# Chlamydomonas reinhardtii CHLRE_02g100050v5 – Prolyl 4-hydroxylase alpha subunit domain-containing protein

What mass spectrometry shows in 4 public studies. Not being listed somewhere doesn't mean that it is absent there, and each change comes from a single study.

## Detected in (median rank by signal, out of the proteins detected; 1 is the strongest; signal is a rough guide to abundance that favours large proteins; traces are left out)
• cultured cells	#2900 of 9200 (2 studies, 2500 to 3300)

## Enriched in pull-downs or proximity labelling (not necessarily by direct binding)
• HA-tagged uL5 pull-down (chloramphenicol) vs untagged control pull-down — anti-HA pull-downs from Chlamydomonas reinhardtii cells — quantified only in uL5 chloramphenicol (n=3)
• uL5c-HA pull-down vs untagged control, both at 25 °C — anti-HA pull-downs of plastid ribosomes (uL5c-HA) from Chlamydomonas reinhardtii CC-1690 cells vs anti-HA pull-downs from Chlamydomonas reinhardtii CC-1690 cells without HA-tagged protein — quantified only in L5-HA 25C (n=3)
• uL5c-HA pull-down vs untagged control, both after 15 min at 40 °C — anti-HA pull-downs of plastid ribosomes (uL5c-HA) from Chlamydomonas reinhardtii CC-1690 cells vs anti-HA pull-downs from Chlamydomonas reinhardtii CC-1690 cells without HA-tagged protein — quantified only in L5-HA 15 min heat (n=3)
• uL5c-HA pull-down vs untagged control, both after 180 min at 40 °C — anti-HA pull-downs of plastid ribosomes (uL5c-HA) from Chlamydomonas reinhardtii CC-1690 cells vs anti-HA pull-downs from Chlamydomonas reinhardtii CC-1690 cells without HA-tagged protein — quantified only in L5-HA 180 min heat (n=3)